Aedes aegypti 5566167, Uncharacterized protein

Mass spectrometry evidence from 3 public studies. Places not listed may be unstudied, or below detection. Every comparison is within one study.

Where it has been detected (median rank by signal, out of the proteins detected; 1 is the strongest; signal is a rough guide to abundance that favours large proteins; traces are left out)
Aag-2 cells (Aedes aegypti with Chikungunya virus) [rank 610 of 1300 (1 study)]
Aag-2 cells [rank 660 of 1400 (1 study)]
testis (Aedes aegypti with Wolbachia pipientis) [rank 1100 of 2400 (1 study)]
midgut [rank 1800 of 2900 (1 study)]

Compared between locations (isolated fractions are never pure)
early embryo vs testis [Aedes aegypti]: quantified only in testis (n=3)